## CTHT_0071140 – Putative polyadenylated RNA protein, Chaetomium thermophilum

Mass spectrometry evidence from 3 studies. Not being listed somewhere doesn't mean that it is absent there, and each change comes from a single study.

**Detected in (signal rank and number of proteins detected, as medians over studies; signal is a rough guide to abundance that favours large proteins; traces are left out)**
cultured cells: rank 640 of 5000 (1 study)
mycelium: rank 690 of 3700 (1 study)

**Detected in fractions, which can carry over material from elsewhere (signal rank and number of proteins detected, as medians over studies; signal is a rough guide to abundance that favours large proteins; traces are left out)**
cultured cells, high-molecular-weight SEC fractions: rank 520 of 3000 (1 study)